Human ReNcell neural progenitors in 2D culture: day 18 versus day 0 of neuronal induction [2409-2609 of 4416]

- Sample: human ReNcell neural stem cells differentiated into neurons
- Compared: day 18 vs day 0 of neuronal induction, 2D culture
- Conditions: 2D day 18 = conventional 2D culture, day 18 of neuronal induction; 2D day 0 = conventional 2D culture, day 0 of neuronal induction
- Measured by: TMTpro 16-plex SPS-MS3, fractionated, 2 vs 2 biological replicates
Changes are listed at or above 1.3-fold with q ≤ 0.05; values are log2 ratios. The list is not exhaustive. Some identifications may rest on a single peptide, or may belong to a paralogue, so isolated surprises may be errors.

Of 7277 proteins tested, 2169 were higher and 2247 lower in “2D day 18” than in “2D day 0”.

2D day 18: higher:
- RBCK1, RanBP-type and C3HC4-type zinc finger-containing protein 1  +0.8, 2/2 agree
- ABHD11, sn-1-specific diacylglycerol lipase ABHD11  +0.8, 2/2 agree
- DOCK1, Dedicator of cytokinesis protein 1  +0.8, 2/2 agree
- DHODH, Dihydroorotate dehydrogenase (quinone), mitochondrial  +0.8, 2/2 agree
- LMF2, Lipase maturation factor 2  +0.8, 2/2 agree
- CTSA, Lysosomal protective protein  +0.8, 2/2 agree
- TMEM230, Transmembrane protein 230  +0.8, 2/2 agree
- LAMB2, Laminin subunit beta-2  +0.8, 2/2 agree
- CAND2, Cullin-associated NEDD8-dissociated protein 2  +0.8, 2/2 agree
- MAPKBP1, Mitogen-activated protein kinase-binding protein 1  +0.8, 2/2 agree
- MSN, Moesin  +0.8, 2/2 agree
- PEX14, Peroxisomal membrane protein PEX14  +0.8, 2/2 agree
- MACROH2A2, Core histone macro-H2A.2  +0.8, 2/2 agree
- MEGF10, Multiple epidermal growth factor-like domains protein 10  +0.8, 2/2 agree
- EXOC2, Exocyst complex component 2  +0.8, 2/2 agree
- CDIPT, CDP-diacylglycerol--inositol 3-phosphatidyltransferase  +0.8, 2/2 agree
- GNA13, Guanine nucleotide-binding protein subunit alpha-13  +0.8, 2/2 agree
- HP1BP3, Heterochromatin protein 1-binding protein 3  +0.8, 2/2 agree
- RRAGA, Ras-related GTP-binding protein A  +0.8, 2/2 agree
- ST3GAL5, Lactosylceramide alpha-2,3-sialyltransferase  +0.8, 2/2 agree
- LONP2, Lon protease homolog 2, peroxisomal  +0.8, 2/2 agree
- TIMP3, Metalloproteinase inhibitor 3  +0.8, 2/2 agree
- WASHC3, WASH complex subunit 3  +0.8, 2/2 agree
- ANKRD16, Ankyrin repeat domain-containing protein 16  +0.8, 2/2 agree
- MAP2K6, Dual specificity mitogen-activated protein kinase kinase 6  +0.8, 2/2 agree
- KAZN, Kazrin  +0.8, 2/2 agree
- NKX2-2, Homeobox protein Nkx-2.2  +0.8, 2/2 agree
- CNEP1R1, Nuclear envelope phosphatase-regulatory subunit 1  +0.8, 2/2 agree
- SEC11C, Signal peptidase complex catalytic subunit SEC11C  +0.8, 2/2 agree
- BMP2K, BMP-2-inducible protein kinase  +0.8, 2/2 agree
- PSAP, Prosaposin  +0.8, 2/2 agree
- RDH13, Retinol dehydrogenase 13  +0.8, 2/2 agree
- VPS8, Vacuolar protein sorting-associated protein 8 homolog  +0.8, 2/2 agree
- DCTN3, Dynactin subunit 3  +0.8, 2/2 agree
- UFC1, Ubiquitin-fold modifier-conjugating enzyme 1  +0.8, 2/2 agree
- CBLB, E3 ubiquitin-protein ligase CBL-B  +0.8, 2/2 agree
- FNBP1, Formin-binding protein 1  +0.8, 2/2 agree
- FARP1, FERM, ARHGEF and pleckstrin domain-containing protein 1  +0.8, 2/2 agree
- PDE6D, Retinal rod rhodopsin-sensitive cGMP 3',5'-cyclic phosphodiesterase subunit delta  +0.8, 2/2 agree
- YWHAE, 14-3-3 protein epsilon  +0.8, 2/2 agree
- ATP6AP2, Renin receptor  +0.8, 2/2 agree
- ACP2, Lysosomal acid phosphatase  +0.8, 2/2 agree
- LRIG1, Leucine-rich repeats and immunoglobulin-like domains protein 1  +0.8, 2/2 agree
- RAP1GAP, Rap1 GTPase-activating protein 1  +0.8, 2/2 agree
- MADD, MAP kinase-activating death domain protein  +0.8, 2/2 agree
- TMEM43, Transmembrane protein 43  +0.8, 2/2 agree
- RAPGEF1, Rap guanine nucleotide exchange factor 1  +0.8, 2/2 agree
- PFKL, ATP-dependent 6-phosphofructokinase, liver type  +0.8, 2/2 agree
- HEXB, Beta-hexosaminidase subunit beta  +0.8, 2/2 agree
- CPNE8, Copine-8  +0.8, 2/2 agree
- MMAB, Corrinoid adenosyltransferase MMAB  +0.8, 2/2 agree
- STX18, Syntaxin-18  +0.8, 2/2 agree
- TCTN1, Tectonic-1  +0.8, 2/2 agree
- EPM2AIP1, EPM2A-interacting protein 1  +0.8, 2/2 agree
- EXOC3, Exocyst complex component 3  +0.8, 2/2 agree
- IFT52, Intraflagellar transport protein 52 homolog  +0.8, 2/2 agree
- RBP1, Retinol-binding protein 1  +0.8, 2/2 agree
- USP54, Ubiquitin carboxyl-terminal hydrolase 54  +0.8, 2/2 agree
- EXOC7, Exocyst complex component 7  +0.8, 2/2 agree
- PGPEP1, Pyroglutamyl-peptidase 1  +0.8, 2/2 agree
- VMA22, Vacuolar ATPase assembly protein VMA22  +0.8, 2/2 agree
- ARL3, ADP-ribosylation factor-like protein 3  +0.8, 2/2 agree
- DVL3, Segment polarity protein dishevelled homolog DVL-3  +0.8, 2/2 agree
- KLHL42, Kelch-like protein 42  +0.8, 2/2 agree
- MASP1, Mannan-binding lectin serine protease 1  +0.8, 2/2 agree
- LGMN, Legumain  +0.8, 2/2 agree
- TMOD1, Tropomodulin-1  +0.8, 2/2 agree
- SH3GLB1, Endophilin-B1  +0.8, 2/2 agree
- GPSM2, G-protein-signaling modulator 2  +0.8, 2/2 agree
- UFM1, Ubiquitin-fold modifier 1  +0.8, 2/2 agree
- PSMB8, Proteasome subunit beta type-8  +0.8, 2/2 agree
- ABCB8, Mitochondrial potassium channel ATP-binding subunit  +0.8, 2/2 agree
- FABP3, Fatty acid-binding protein, heart  +0.8, 2/2 agree
- POFUT2, GDP-fucose protein O-fucosyltransferase 2  +0.8, 2/2 agree
- MGST1, Microsomal glutathione S-transferase 1  +0.8, 2/2 agree
- RSU1, Ras suppressor protein 1  +0.8, 2/2 agree
- CUL5, Cullin-5  +0.8, 2/2 agree
- AGO1, Protein argonaute-1  +0.8, 2/2 agree
- ARHGEF11, Rho guanine nucleotide exchange factor 11  +0.8, 2/2 agree
- EPS8, Epidermal growth factor receptor kinase substrate 8  +0.8, 2/2 agree
- PLEC, Plectin  +0.8, 2/2 agree
- PIK3CG, Phosphatidylinositol 4,5-bisphosphate 3-kinase catalytic subunit gamma isoform  +0.8, 2/2 agree
- GYS2, Glycogen [starch] synthase, liver  +0.8, 2/2 agree
- FGFR2, Fibroblast growth factor receptor 2  +0.8, 2/2 agree
- PGM3, Phosphoacetylglucosamine mutase  +0.8, 2/2 agree
- PFN2, Profilin-2  +0.8, 2/2 agree
- ARHGEF12, Rho guanine nucleotide exchange factor 12  +0.8, 2/2 agree
- SH3GLB2, Endophilin-B2  +0.8, 2/2 agree
- B4GALT4, Beta-1,4-galactosyltransferase 4  +0.8, 2/2 agree
- HYCC1, Hyccin  +0.8, 2/2 agree
- TMEM106B, Transmembrane protein 106B  +0.8, 2/2 agree
- BDH1, D-beta-hydroxybutyrate dehydrogenase, mitochondrial  +0.8, 2/2 agree
- FER, Tyrosine-protein kinase Fer  +0.8, 2/2 agree
- GSTK1, Glutathione S-transferase kappa 1  +0.8, 2/2 agree
- RNF11, RING finger protein 11  +0.8, 2/2 agree
- ARL8B, ADP-ribosylation factor-like protein 8B  +0.8, 2/2 agree
- TEX2, Testis-expressed protein 2  +0.8, 2/2 agree
- DUSP19, Dual specificity protein phosphatase 19  +0.8, 2/2 agree
- ATP5MG, ATP synthase F(0) complex subunit g, mitochondrial  +0.8, 2/2 agree
- STXBP3, Syntaxin-binding protein 3  +0.8, 2/2 agree
- AHR, Aryl hydrocarbon receptor  +0.8, 2/2 agree

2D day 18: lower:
- MRPS27, Small ribosomal subunit protein mS27  -0.8, 2/2 agree
- RPS4Y1, Small ribosomal subunit protein eS4, Y isoform 1  -0.8, 2/2 agree
- EIF4E, Eukaryotic translation initiation factor 4E  -0.8, 2/2 agree
- C18orf21, UPF0711 protein C18orf21  -0.8, 2/2 agree
- MLLT1, Protein ENL  -0.8, 2/2 agree
- LSM14B, Protein LSM14 homolog B  -0.8, 2/2 agree
- RPLP0, Large ribosomal subunit protein uL10  -0.8, 2/2 agree
- SRSF9, Serine/arginine-rich splicing factor 9  -0.8, 2/2 agree
- PNN, Pinin  -0.8, 2/2 agree
- RPL27A, Large ribosomal subunit protein uL15  -0.8, 2/2 agree
- AGO2, Protein argonaute-2  -0.8, 2/2 agree
- M6PR, Cation-dependent mannose-6-phosphate receptor  -0.8, 2/2 agree
- SFSWAP, Splicing factor, suppressor of white-apricot homolog  -0.8, 2/2 agree
- RC3H2, Roquin-2  -0.8, 2/2 agree
- EIF3D, Eukaryotic translation initiation factor 3 subunit D  -0.8, 2/2 agree
- POP4, Ribonuclease P protein subunit p29  -0.8, 2/2 agree
- SNRNP35, U11/U12 small nuclear ribonucleoprotein 35 kDa protein  -0.8, 2/2 agree
- UBR2, E3 ubiquitin-protein ligase UBR2  -0.8, 2/2 agree
- SIN3A, Paired amphipathic helix protein Sin3a  -0.8, 2/2 agree
- YRDC, Threonylcarbamoyl-AMP synthase  -0.8, 2/2 agree
- CISD3, CDGSH iron-sulfur domain-containing protein 3, mitochondrial  -0.8, 2/2 agree
- EEF2, Elongation factor 2  -0.8, 2/2 agree
- ATP6V0A2, V-type proton ATPase 116 kDa subunit a 2  -0.8, 2/2 agree
- APIP, Methylthioribulose-1-phosphate dehydratase  -0.8, 2/2 agree
- PRPF38A, Pre-mRNA-splicing factor 38A  -0.8, 2/2 agree
- PQBP1, Polyglutamine-binding protein 1  -0.8, 2/2 agree
- SNRNP200, U5 small nuclear ribonucleoprotein 200 kDa helicase  -0.8, 2/2 agree
- CCT7, T-complex protein 1 subunit eta  -0.8, 2/2 agree
- MINPP1, Multiple inositol polyphosphate phosphatase 1  -0.8, 2/2 agree
- MYL12B, Myosin regulatory light chain 12B  -0.8, 2/2 agree
- FOXK2, Forkhead box protein K2  -0.8, 2/2 agree
- TDP2, Tyrosyl-DNA phosphodiesterase 2  -0.8, 2/2 agree
- CDK7, Cyclin-dependent kinase 7  -0.8, 2/2 agree
- ZC3HC1, Zinc finger C3HC-type protein 1  -0.8, 2/2 agree
- CHD8, Chromodomain-helicase-DNA-binding protein 8  -0.8, 2/2 agree
- DIAPH3, Protein diaphanous homolog 3  -0.8, 2/2 agree
- MEAF6, Chromatin modification-related protein MEAF6  -0.8, 2/2 agree
- G3BP2, Ras GTPase-activating protein-binding protein 2  -0.8, 2/2 agree
- FBXO30, F-box only protein 30  -0.8, 2/2 agree
- SDHB, Succinate dehydrogenase [ubiquinone] iron-sulfur subunit, mitochondrial  -0.8, 2/2 agree
- SEH1L, Nucleoporin SEH1  -0.8, 2/2 agree
- TSPYL1, Testis-specific Y-encoded-like protein 1  -0.8, 2/2 agree
- DCUN1D5, DCN1-like protein 5  -0.8, 2/2 agree
- HMGB1, High mobility group protein B1  -0.8, 2/2 agree
- MRPL55, Large ribosomal subunit protein mL55  -0.8, 2/2 agree
- RPL26L1, Ribosomal protein uL24-like  -0.8, 2/2 agree
- MRM3, rRNA methyltransferase 3, mitochondrial  -0.8, 2/2 agree
- GNB1L, Guanine nucleotide-binding protein subunit beta-like protein 1  -0.8, 2/2 agree
- SSU72, RNA polymerase II subunit A C-terminal domain phosphatase SSU72  -0.8, 2/2 agree
- RPGRIP1, X-linked retinitis pigmentosa GTPase regulator-interacting protein 1  -0.8, 2/2 agree
- YEATS4, YEATS domain-containing protein 4  -0.8, 2/2 agree
- NMD3, 60S ribosomal export protein NMD3  -0.8, 2/2 agree
- TIMM17A, Mitochondrial import inner membrane translocase subunit Tim17-A  -0.8, 2/2 agree
- IRF2BPL, Probable E3 ubiquitin-protein ligase IRF2BPL  -0.8, 2/2 agree
- RPL24, Large ribosomal subunit protein eL24  -0.8, 2/2 agree
- SHC1, SHC-transforming protein 1  -0.8, 2/2 agree
- C14orf119, Uncharacterized protein C14orf119  -0.8, 2/2 agree
- TARBP2, RISC-loading complex subunit TARBP2  -0.8, 2/2 agree
- USP7, Ubiquitin carboxyl-terminal hydrolase 7  -0.8, 2/2 agree
- CPSF7, Cleavage and polyadenylation specificity factor subunit 7  -0.8, 2/2 agree
- DDX46, Probable ATP-dependent RNA helicase DDX46  -0.8, 2/2 agree
- TXNDC8, Thioredoxin domain-containing protein 8  -0.8, 2/2 agree
- ZC3H14, Zinc finger CCCH domain-containing protein 14  -0.8, 2/2 agree
- NSD3, Histone-lysine N-methyltransferase NSD3  -0.8, 2/2 agree
- RANBP2, E3 SUMO-protein ligase RanBP2  -0.8, 2/2 agree
- SLF1, SMC5-SMC6 complex localization factor protein 1  -0.8, 2/2 agree
- RBBP6, E3 ubiquitin-protein ligase RBBP6  -0.8, 2/2 agree
- GPS2, G protein pathway suppressor 2  -0.8, 2/2 agree
- GTF2F1, General transcription factor IIF subunit 1  -0.8, 2/2 agree
- AP1S1, AP-1 complex subunit sigma-1A  -0.8, 2/2 agree
- DNAJC8, DnaJ homolog subfamily C member 8  -0.8, 2/2 agree
- LRP6, Low-density lipoprotein receptor-related protein 6  -0.7, 2/2 agree
- N4BP2L2, NEDD4-binding protein 2-like 2  -0.7, 2/2 agree
- CHAMP1, Chromosome alignment-maintaining phosphoprotein 1  -0.7, 2/2 agree
- ANKRD40, Ankyrin repeat domain-containing protein 40  -0.7, 2/2 agree
- TAF2, Transcription initiation factor TFIID subunit 2  -0.7, 2/2 agree
- DIS3, Exosome complex exonuclease RRP44  -0.7, 2/2 agree
- NSMCE1, Non-structural maintenance of chromosomes element 1 homolog  -0.7, 2/2 agree
- FRA10AC1, Protein FRA10AC1  -0.7, 2/2 agree
- MCAM, Cell surface glycoprotein MUC18  -0.7, 2/2 agree
- GATAD2B, Transcriptional repressor p66-beta  -0.7, 2/2 agree
- UTP3, Something about silencing protein 10  -0.7, 2/2 agree
- NUDT11, Diphosphoinositol polyphosphate phosphohydrolase 3-beta  -0.7, 2/2 agree
- PHF5A, PHD finger-like domain-containing protein 5A  -0.7, 2/2 agree
- SRSF10, Serine/arginine-rich splicing factor 10  -0.7, 2/2 agree
- RPS17, Small ribosomal subunit protein eS17  -0.7, 2/2 agree
- COA5, Cytochrome c oxidase assembly factor 5  -0.7, 2/2 agree
- RNF20, E3 ubiquitin-protein ligase BRE1A  -0.7, 2/2 agree
- SERBP1, SERPINE1 mRNA-binding protein 1  -0.7, 2/2 agree
- DOCK5, Dedicator of cytokinesis protein 5  -0.7, 2/2 agree
- NSMCE4A, Non-structural maintenance of chromosomes element 4 homolog A  -0.7, 2/2 agree
- SUMO3, Small ubiquitin-related modifier 3  -0.7, 2/2 agree
- RANBP1, Ran-specific GTPase-activating protein  -0.7, 2/2 agree
- PDF, Peptide deformylase, mitochondrial  -0.7, 2/2 agree
- HNRNPH1, Heterogeneous nuclear ribonucleoprotein H  -0.7, 2/2 agree
- TMF1, TATA element modulatory factor  -0.7, 2/2 agree
- RPL32, Large ribosomal subunit protein eL32  -0.7, 2/2 agree
- MRRF, Ribosome-recycling factor, mitochondrial  -0.7, 2/2 agree
- PRPS2, Ribose-phosphate pyrophosphokinase 2  -0.7, 2/2 agree
- CHD4, Chromodomain-helicase-DNA-binding protein 4  -0.7, 2/2 agree